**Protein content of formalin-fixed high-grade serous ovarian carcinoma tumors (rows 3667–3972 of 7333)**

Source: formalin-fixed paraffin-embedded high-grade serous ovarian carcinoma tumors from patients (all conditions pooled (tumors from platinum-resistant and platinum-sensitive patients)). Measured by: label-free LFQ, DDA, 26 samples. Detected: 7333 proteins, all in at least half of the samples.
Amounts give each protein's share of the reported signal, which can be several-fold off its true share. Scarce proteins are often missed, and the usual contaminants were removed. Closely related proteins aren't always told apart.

rank,gene,protein_id,name,amount (ppm)
3667,KIF13B,Q9NQT8,Kinesin-like protein KIF13B,17
3668,GOLGA4,Q13439,Golgin subfamily A member 4,17
3669,PELO,Q9BRX2,Protein pelota homolog,17
3670,KIF11,P52732,Kinesin-like protein KIF11,17
3671,PHF8,Q9UPP1,Histone lysine demethylase PHF8,17
3672,NKIRAS2,Q9NYR9,NF-kappa-B inhibitor-interacting Ras-like protein 2,17
3673,MRPL20,Q9BYC9,Large ribosomal subunit protein bL20m,17
3674,SLIT1,O75093,Slit homolog 1 protein,17
3675,USP19,O94966,Ubiquitin carboxyl-terminal hydrolase 19,17
3676,NCBP3,Q53F19,Nuclear cap-binding protein subunit 3,17
3677,AATF,Q9NY61,Protein AATF,17
3678,CLCC1,Q96S66,Chloride channel CLIC-like protein 1,17
3679,CELSR2,Q9HCU4,Cadherin EGF LAG seven-pass G-type receptor 2,17
3680,LAMA3,Q16787,Laminin subunit alpha-3,17
3681,ASCC3,Q8N3C0,Activating signal cointegrator 1 complex subunit 3,17
3682,COG2,Q14746,Conserved oligomeric Golgi complex subunit 2,17
3683,IGHA2,P01877,Immunoglobulin heavy constant alpha 2,17
3684,H1-6,P22492,Histone H1t,17
3685,YTHDF1,Q9BYJ9,YTH domain-containing family protein 1,17
3686,STK10,O94804,Serine/threonine-protein kinase 10,17
3687,PLS1,Q14651,Plastin-1,17
3688,ADI1,Q9BV57,Acireductone dioxygenase,17
3689,DNAJB2,P25686,DnaJ homolog subfamily B member 2,17
3690,TMEM11,P17152,"Transmembrane protein 11, mitochondrial",17
3691,PEX14,O75381,Peroxisomal membrane protein PEX14,17
3692,LLGL1,Q15334,Lethal(2) giant larvae protein homolog 1,16
3693,NUB1,Q9Y5A7,NEDD8 ultimate buster 1,16
3694,EIF4EBP1,Q13541,Eukaryotic translation initiation factor 4E-binding protein 1,16
3695,C11orf68,Q9H3H3,UPF0696 protein C11orf68,16
3696,SPATA20,Q8TB22,Spermatogenesis-associated protein 20,16
3697,PLCG2,P16885,"1-phosphatidylinositol 4,5-bisphosphate phosphodiesterase gamma-2",16
3698,SHC1,P29353,SHC-transforming protein 1,16
3699,UBAP2,Q5T6F2,Ubiquitin-associated protein 2,16
3700,PCIF1,Q9H4Z3,mRNA (2'-O-methyladenosine-N(6)-)-methyltransferase,16
3701,EPHX2,P34913,Bifunctional epoxide hydrolase 2,16
3702,SLC39A11,Q8N1S5,Zinc transporter ZIP11,16
3703,ITPRID2,P28290,Protein ITPRID2,16
3704,NOL7,Q9UMY1,U3 small nucleolar RNA-associated protein NOL7,16
3705,TDRD7,Q8NHU6,Tudor domain-containing protein 7,16
3706,CDC23,Q9UJX2,Cell division cycle protein 23 homolog,16
3707,MRPS28,Q9Y2Q9,Small ribosomal subunit protein bS1m,16
3708,PBK,Q96KB5,Lymphokine-activated killer T-cell-originated protein kinase,16
3709,PRSS8,Q16651,Prostasin,16
3710,RRAGC/RRAGD,Q9HB90,Ras-related GTP-binding protein C,16
3711,ERLIN1,O75477,Erlin-1,16
3712,ITGA11,Q9UKX5,Integrin alpha-11,16
3713,MYO5B,Q9ULV0,Unconventional myosin-Vb,16
3714,CDH13,P55290,Cadherin-13,16
3715,HABP2,Q14520,Factor VII-activating protease,16
3716,PRUNE1,Q86TP1,Exopolyphosphatase PRUNE1,16
3717,CASP7,P55210,Caspase-7,16
3718,RAB31,Q13636,Ras-related protein Rab-31,16
3719,EXOSC9,Q06265,Exosome complex component RRP45,16
3720,KDSR,Q06136,3-ketodihydrosphingosine reductase,16
3721,CSNK1D,P48730,Casein kinase I isoform delta,16
3722,AP2S1,P53680,AP-2 complex subunit sigma,16
3723,INTS14,Q96SY0,Integrator complex subunit 14,16
3724,RARRES2,Q99969,Retinoic acid receptor responder protein 2,16
3725,NCF2,P19878,Neutrophil cytosol factor 2,16
3726,GABPA,Q06546,GA-binding protein alpha chain,16
3727,CERT1,Q9Y5P4,Ceramide transfer protein,16
3728,MGST1,P10620,Microsomal glutathione S-transferase 1,16
3729,ERBB2,P04626,Receptor tyrosine-protein kinase erbB-2,16
3730,EIPR1,Q53HC9,EARP and GARP complex-interacting protein 1,16
3731,SPEN,Q96T58,Msx2-interacting protein,16
3732,NCAM1,P13591,Neural cell adhesion molecule 1,16
3733,IGLV3-19,P01714,Immunoglobulin lambda variable 3-19,16
3734,DOCK9,Q9BZ29,Dedicator of cytokinesis protein 9,16
3735,SCRN2,Q96FV2,Secernin-2,16
3736,ISY1,Q9ULR0,Pre-mRNA-splicing factor ISY1 homolog,16
3737,PRMT3,O60678,Protein arginine N-methyltransferase 3,16
3738,TRIM56,Q9BRZ2,E3 ubiquitin-protein ligase TRIM56,16
3739,IFT27,Q9BW83,Intraflagellar transport protein 27 homolog,16
3740,LPCAT3,Q6P1A2,Lysophospholipid acyltransferase 5,16
3741,STARD10,Q9Y365,START domain-containing protein 10,16
3742,XPO4,Q9C0E2,Exportin-4,16
3743,RRM2B,Q7LG56,Ribonucleoside-diphosphate reductase subunit M2 B,16
3744,DENND1A,Q8TEH3,DENN domain-containing protein 1A,16
3745,PGGT1B,P53609,Geranylgeranyl transferase type-1 subunit beta,16
3746,H1-1,Q02539,Histone H1.1,16
3747,HEATR5B,Q9P2D3,HEAT repeat-containing protein 5B,16
3748,VPS53,Q5VIR6,Vacuolar protein sorting-associated protein 53 homolog,16
3749,MMP2,P08253,72 kDa type IV collagenase,16
3750,PUDP,Q08623,Pseudouridine-5'-phosphatase,16
3751,SAMD9,Q5K651,Sterile alpha motif domain-containing protein 9,16
3752,DMAP1,Q9NPF5,DNA methyltransferase 1-associated protein 1,16
3753,DPM3,Q9P2X0,Dolichol-phosphate mannosyltransferase subunit 3,16
3754,SPAG7,O75391,Sperm-associated antigen 7,16
3755,TEX264,Q9Y6I9,Testis-expressed protein 264,16
3756,ATXN3,P54252,Ataxin-3,16
3757,NQO2,P16083,Ribosyldihydronicotinamide dehydrogenase [quinone],16
3758,AKAP8L,Q9ULX6,A-kinase anchor protein 8-like,16
3759,MLH1,P40692,DNA mismatch repair protein Mlh1,16
3760,C19orf53,Q9UNZ5,Leydig cell tumor 10 kDa protein homolog,16
3761,MYD88,Q99836,Myeloid differentiation primary response protein MyD88,16
3762,AKT2,P31751,RAC-beta serine/threonine-protein kinase,16
3763,IPO11,Q9UI26,Importin-11,16
3764,TRAM1,Q15629,Translocating chain-associated membrane protein 1,16
3765,NEK7,Q8TDX7,Serine/threonine-protein kinase Nek7,16
3766,SMN1,Q16637,Survival motor neuron protein,16
3767,LAGE3,Q14657,EKC/KEOPS complex subunit LAGE3,16
3768,RFTN1,Q14699,Raftlin,16
3769,CD151,P48509,CD151 antigen,16
3770,SDF2,Q99470,Stromal cell-derived factor 2,16
3771,TRIM24,O15164,Transcription intermediary factor 1-alpha,16
3772,USP28,Q96RU2,Ubiquitin carboxyl-terminal hydrolase 28,16
3773,STRIP1,Q5VSL9,Striatin-interacting protein 1,16
3774,PACSIN3,Q9UKS6,Protein kinase C and casein kinase substrate in neurons protein 3,16
3775,BLOC1S3,Q6QNY0,Biogenesis of lysosome-related organelles complex 1 subunit 3,16
3776,RABEP1,Q15276,Rab GTPase-binding effector protein 1,16
3777,KHDRBS3,O75525,"KH domain-containing, RNA-binding, signal transduction-associated protein 3",15
3778,DOCK1,A0A096LNH6,Dedicator of cytokinesis 1,15
3779,MRPL57,Q9BQC6,Large ribosomal subunit protein mL63,15
3780,KYAT3,Q6YP21,Kynurenine--oxoglutarate transaminase 3,15
3781,PNO1,Q9NRX1,RNA-binding protein PNO1,15
3782,HOOK1,Q9UJC3,Protein Hook homolog 1,15
3783,GOLPH3L,Q9H4A5,Golgi phosphoprotein 3-like,15
3784,NAA38,Q9BRA0,"N-alpha-acetyltransferase 38, NatC auxiliary subunit",15
3785,PCID2,Q5JVF3,PCI domain-containing protein 2,15
3786,ELOVL1,Q9BW60,Very long chain fatty acid elongase 1,15
3787,NIP7,Q9Y221,60S ribosome subunit biogenesis protein NIP7 homolog,15
3788,POLR1G,O15446,DNA-directed RNA polymerase I subunit RPA34,15
3789,ZNRD2,O60232,Protein ZNRD2,15
3790,THOC5,Q13769,THO complex subunit 5,15
3791,FUCA1,P04066,Tissue alpha-L-fucosidase,15
3792,CDS2,O95674,Phosphatidate cytidylyltransferase 2,15
3793,ELF1,P32519,ETS-related transcription factor Elf-1,15
3794,H3-3A,P84243,Histone H3.3,15
3795,PIH1D1,Q9NWS0,PIH1 domain-containing protein 1,15
3796,POLB,P06746,DNA polymerase beta,15
3797,CHI3L1,P36222,Chitinase-3-like protein 1,15
3798,CERS2,Q96G23,Ceramide synthase 2,15
3799,IGKC,P01834,Immunoglobulin kappa constant,15
3800,CTCF,P49711,Transcriptional repressor CTCF,15
3801,NDUFB1,O75438,NADH dehydrogenase [ubiquinone] 1 beta subcomplex subunit 1,15
3802,STK26,Q9P289,Serine/threonine-protein kinase 26,15
3803,POLR2G,P62487,DNA-directed RNA polymerase II subunit RPB7,15
3804,RBM6,P78332,RNA-binding protein 6,15
3805,DCP1A,Q9NPI6,mRNA-decapping enzyme 1A,15
3806,MTIF2,P46199,"Translation initiation factor IF-2, mitochondrial",15
3807,ATP2A3,Q93084,Sarcoplasmic/endoplasmic reticulum calcium ATPase 3,15
3808,AGPAT5,Q9NUQ2,1-acyl-sn-glycerol-3-phosphate acyltransferase epsilon,15
3809,CNOT10,Q9H9A5,CCR4-NOT transcription complex subunit 10,15
3810,CHCHD4,Q8N4Q1,Mitochondrial intermembrane space import and assembly protein 40,15
3811,TCAF1,Q9Y4C2,TRPM8 channel-associated factor 1,15
3812,METTL1,Q9UBP6,tRNA (guanine-N(7)-)-methyltransferase,15
3813,MAP1A,P78559,Microtubule-associated protein 1A,15
3814,CHD8,Q9HCK8,Chromodomain-helicase-DNA-binding protein 8,15
3815,TM7SF2,O76062,Delta(14)-sterol reductase TM7SF2,15
3816,AFM,P43652,Afamin,15
3817,CDC42EP1,Q00587,Cdc42 effector protein 1,15
3818,GGA2,Q9UJY4,ADP-ribosylation factor-binding protein GGA2,15
3819,C8orf33,Q9H7E9,UPF0488 protein C8orf33,15
3820,THSD4,Q6ZMP0,Thrombospondin type-1 domain-containing protein 4,15
3821,SDE2,Q6IQ49,Splicing regulator SDE2,15
3822,RBKS,Q9H477,Ribokinase,15
3823,TBXAS1,P24557,Thromboxane-A synthase,15
3824,NUDT19,A8MXV4,Acyl-coenzyme A diphosphatase NUDT19,15
3825,KIF4A,O95239,Chromosome-associated kinesin KIF4A,15
3826,ANAPC7,Q9UJX3,Anaphase-promoting complex subunit 7,15
3827,GPN1,Q9HCN4,GPN-loop GTPase 1,15
3828,CUX1,P39880,Homeobox protein cut-like 1,15
3829,ALPL,P05186,"Alkaline phosphatase, tissue-nonspecific isozyme",15
3830,RPL37,P61927,Large ribosomal subunit protein eL37,15
3831,MTHFS,P49914,5-formyltetrahydrofolate cyclo-ligase,15
3832,CHD3,Q12873,Chromodomain-helicase-DNA-binding protein 3,15
3833,GALNT3,Q14435,Polypeptide N-acetylgalactosaminyltransferase 3,15
3834,TRIM4,Q9C037,E3 ubiquitin-protein ligase TRIM4,15
3835,WDR81,Q562E7,WD repeat-containing protein 81,15
3836,PLCL1,Q15111,Inactive phospholipase C-like protein 1,15
3837,STXBP5,Q5T5C0,Syntaxin-binding protein 5,15
3838,COMMD10,Q9Y6G5,COMM domain-containing protein 10,15
3839,SDF4,Q9BRK5,45 kDa calcium-binding protein,15
3840,POGLUT1,Q8NBL1,Protein O-glucosyltransferase 1,15
3841,SUMO3,P55854,Small ubiquitin-related modifier 3,15
3842,PALS2,Q9NZW5,Protein PALS2,15
3843,MPHOSPH10,O00566,U3 small nucleolar ribonucleoprotein protein MPP10,15
3844,EXD2,Q9NVH0,Exonuclease 3'-5' domain-containing protein 2,15
3845,PNPLA6,Q8IY17,Patatin-like phospholipase domain-containing protein 6,15
3846,MARK3,P27448,MAP/microtubule affinity-regulating kinase 3,15
3847,GATM,P50440,"Glycine amidinotransferase, mitochondrial",15
3848,TOMM6,Q96B49,Mitochondrial import receptor subunit TOM6 homolog,15
3849,ZNF148,Q9UQR1,Zinc finger protein 148,15
3850,HARS2,P49590,"Histidine--tRNA ligase, mitochondrial",15
3851,UFSP2,Q9NUQ7,Ufm1-specific protease 2,15
3852,DNAJB12,Q9NXW2,DnaJ homolog subfamily B member 12,15
3853,FBXL12,Q9NXK8,F-box/LRR-repeat protein 12,15
3854,NFU1,Q9UMS0,"NFU1 iron-sulfur cluster scaffold homolog, mitochondrial",15
3855,TSSC4,Q9Y5U2,U5 small nuclear ribonucleoprotein TSSC4,15
3856,NR2C2AP,Q86WQ0,Nuclear receptor 2C2-associated protein,15
3857,ALKBH5,Q6P6C2,RNA demethylase ALKBH5,15
3858,HIP1R,O75146,Huntingtin-interacting protein 1-related protein,15
3859,EBP,Q15125,"3-beta-hydroxysteroid-Delta(8),Delta(7)-isomerase",15
3860,GHDC,Q8N2G8,GH3 domain-containing protein,15
3861,FIBP,O43427,Acidic fibroblast growth factor intracellular-binding protein,15
3862,VAMP7,P51809,Vesicle-associated membrane protein 7,15
3863,SETD3,Q86TU7,Actin-histidine N-methyltransferase,15
3864,CDC27,G5EA36,Cell division cycle protein 27 homolog,15
3865,SAP30BP,Q9UHR5,SAP30-binding protein,14
3866,CASP4,P49662,Caspase-4,14
3867,FAM91A1,Q658Y4,Protein FAM91A1,14
3868,SHFL,Q9NUL5,Shiftless antiviral inhibitor of ribosomal frameshifting protein,14
3869,CHST14,Q8NCH0,Carbohydrate sulfotransferase 14,14
3870,ST14,Q9Y5Y6,Suppressor of tumorigenicity 14 protein,14
3871,MGAT1,P26572,"Alpha-1,3-mannosyl-glycoprotein 2-beta-N-acetylglucosaminyltransferase",14
3872,WFS1,O76024,Wolframin,14
3873,MRPS35,P82673,Small ribosomal subunit protein mS35,14
3874,DEF6,Q9H4E7,Differentially expressed in FDCP 6 homolog,14
3875,CAMSAP3,Q9P1Y5,Calmodulin-regulated spectrin-associated protein 3,14
3876,PPHLN1,Q8NEY8,Periphilin-1,14
3877,MRPS17,Q9Y2R5,Small ribosomal subunit protein uS17m,14
3878,APOOL,Q6UXV4,MICOS complex subunit MIC27,14
3879,CCNB1,P14635,G2/mitotic-specific cyclin-B1,14
3880,TRMT1L,Q7Z2T5,tRNA (guanine(27)-N(2))-dimethyltransferase,14
3881,PRKCA,P17252,Protein kinase C alpha type,14
3882,APOO,Q9BUR5,MICOS complex subunit MIC26,14
3883,FAN1,Q9Y2M0,Fanconi-associated nuclease 1,14
3884,BCKDK,O14874,Branched-chain alpha-ketoacid dehydrogenase kinase,14
3885,UTP4,Q969X6,U3 small nucleolar RNA-associated protein 4 homolog,14
3886,NGLY1,Q96IV0,Peptide-N(4)-(N-acetyl-beta-glucosaminyl)asparagine amidase,14
3887,NLRP2,Q9NX02,"NACHT, LRR and PYD domains-containing protein 2",14
3888,TOMM5,Q8N4H5,Mitochondrial import receptor subunit TOM5 homolog,14
3889,SLC16A3,O15427,Monocarboxylate transporter 4,14
3890,EIF2D,P41214,Eukaryotic translation initiation factor 2D,14
3891,ASAP1,Q9ULH1,"Arf-GAP with SH3 domain, ANK repeat and PH domain-containing protein 1",14
3892,PIK3C3,Q8NEB9,Phosphatidylinositol 3-kinase catalytic subunit type 3,14
3893,TLK2,Q86UE8,Serine/threonine-protein kinase tousled-like 2,14
3894,GPHN,Q9NQX3,Gephyrin,14
3895,RASAL1,O95294,RasGAP-activating-like protein 1,14
3896,MBNL2,Q5VZF2,Muscleblind-like protein 2,14
3897,SAMD4B,Q5PRF9,Protein Smaug homolog 2,14
3898,SEPTIN5,Q99719,Septin-5,14
3899,SGCD,Q92629,Delta-sarcoglycan,14
3900,TACC2,O95359,Transforming acidic coiled-coil-containing protein 2,14
3901,TLE3,Q04726,Transducin-like enhancer protein 3,14
3902,APBB1IP,Q7Z5R6,Amyloid beta A4 precursor protein-binding family B member 1-interacting protein,14
3903,SLC35F6,Q8N357,Solute carrier family 35 member F6,14
3904,ECE1,P42892,Endothelin-converting enzyme 1,14
3905,SS18,Q15532,Protein SSXT,14
3906,WDR3,Q9UNX4,WD repeat-containing protein 3,14
3907,MED1,Q15648,Mediator of RNA polymerase II transcription subunit 1,14
3908,ADAM17,P78536,Disintegrin and metalloproteinase domain-containing protein 17,14
3909,CLIC5,Q9NZA1,Chloride intracellular channel protein 5,14
3910,COMMD4,Q9H0A8,COMM domain-containing protein 4,14
3911,TMX4,Q9H1E5,Thioredoxin-related transmembrane protein 4,14
3912,CDCP1,Q9H5V8,CUB domain-containing protein 1,14
3913,PPIC,P45877,Peptidyl-prolyl cis-trans isomerase C,14
3914,KATNA1,O75449,Katanin p60 ATPase-containing subunit A1,14
3915,OSBPL9,Q96SU4,Oxysterol-binding protein-related protein 9,14
3916,UBR3,Q6ZT12,E3 ubiquitin-protein ligase UBR3,14
3917,PFKFB2,O60825,"6-phosphofructo-2-kinase/fructose-2,6-bisphosphatase 2",14
3918,SDC4,P31431,Syndecan-4,14
3919,RACGAP1,Q9H0H5,Rac GTPase-activating protein 1,14
3920,KLKB1,P03952,Plasma kallikrein,14
3921,SELENOF,O60613,Selenoprotein F,14
3922,AARSD1,Q9BTE6,Alanyl-tRNA editing protein Aarsd1,14
3923,MTARC2,Q969Z3,Mitochondrial amidoxime reducing component 2,14
3924,ACOT8,O14734,Acyl-coenzyme A thioesterase 8,14
3925,MAPK13,O15264,Mitogen-activated protein kinase 13,14
3926,GOSR1,O95249,Golgi SNAP receptor complex member 1,14
3927,CACNA1A,O00555,Voltage-dependent P/Q-type calcium channel subunit alpha-1A,14
3928,CDAN1,Q8IWY9,Codanin-1,14
3929,SDC1,P18827,Syndecan-1,14
3930,EHBP1L1,Q8N3D4,EH domain-binding protein 1-like protein 1,14
3931,SDR39U1,Q9NRG7,Epimerase family protein SDR39U1,14
3932,MAP4K5,Q9Y4K4,Mitogen-activated protein kinase kinase kinase kinase 5,14
3933,ASAP2,O43150,"Arf-GAP with SH3 domain, ANK repeat and PH domain-containing protein 2",14
3934,OAS1,P00973,2'-5'-oligoadenylate synthase 1,14
3935,TIMP1,P01033,Metalloproteinase inhibitor 1,14
3936,RFC1,P35251,Replication factor C subunit 1,14
3937,DDX52,Q9Y2R4,Probable ATP-dependent RNA helicase DDX52,14
3938,MIDEAS,Q6PJG2,Mitotic deacetylase-associated SANT domain protein,14
3939,BRI3BP,Q8WY22,BRI3-binding protein,14
3940,ARHGEF16,Q5VV41,Rho guanine nucleotide exchange factor 16,14
3941,TAF6,P49848,Transcription initiation factor TFIID subunit 6,14
3942,THOC7,Q6I9Y2,THO complex subunit 7,14
3943,DCTD,P32321,Deoxycytidylate deaminase,14
3944,AGTRAP,Q6RW13,Type-1 angiotensin II receptor-associated protein,14
3945,PLCD3,Q8N3E9,"1-phosphatidylinositol 4,5-bisphosphate phosphodiesterase delta-3",14
3946,TRMT61A,Q96FX7,tRNA (adenine(58)-N(1))-methyltransferase catalytic subunit TRMT61A,14
3947,GIMAP5,Q96F15,GTPase IMAP family member 5,14
3948,USE1,Q9NZ43,Vesicle transport protein USE1,14
3949,FUT8,Q9BYC5,"Alpha-(1,6)-fucosyltransferase",14
3950,TAPBPL,Q9BX59,Tapasin-related protein,14
3951,PROS1,P07225,Vitamin K-dependent protein S,14
3952,CDH2,P19022,Cadherin-2,14
3953,PREX1,Q8TCU6,"Phosphatidylinositol 3,4,5-trisphosphate-dependent Rac exchanger 1 protein",14
3954,ANKRD44,Q8N8A2,Serine/threonine-protein phosphatase 6 regulatory ankyrin repeat subunit B,14
3955,POU2F1,P14859,"POU domain, class 2, transcription factor 1",14
3956,NT5C3A,Q9H0P0,Cytosolic 5'-nucleotidase 3A,14
3957,CYFIP2,Q96F07,Cytoplasmic FMR1-interacting protein 2,14
3958,GADD45GIP1,Q8TAE8,Large ribosomal subunit protein mL64,14
3959,INTS5,Q6P9B9,Integrator complex subunit 5,14
3960,SLC35A4,L0R6Q1,SLC35A4 upstream open reading frame protein,14
3961,NAB2,Q15742,NGFI-A-binding protein 2,14
3962,DENND4C,Q5VZ89,DENN domain-containing protein 4C,14
3963,COMMD2,Q86X83,COMM domain-containing protein 2,14
3964,RIOX1,Q9H6W3,Ribosomal oxygenase 1,14
3965,PIP4K2A,P48426,Phosphatidylinositol 5-phosphate 4-kinase type-2 alpha,14
3966,MLKL,Q8NB16,Mixed lineage kinase domain-like protein,14
3967,HMCES,Q96FZ2,Abasic site processing protein HMCES,14
3968,MIOS,Q9NXC5,GATOR2 complex protein MIOS,14
3969,NYNRIN,Q9P2P1,Protein NYNRIN,14
3970,VPS8,Q8N3P4,Vacuolar protein sorting-associated protein 8 homolog,14
3971,NDUFB6,O95139,NADH dehydrogenase [ubiquinone] 1 beta subcomplex subunit 6,14
3972,ZMYM2,Q9UBW7,Zinc finger MYM-type protein 2,13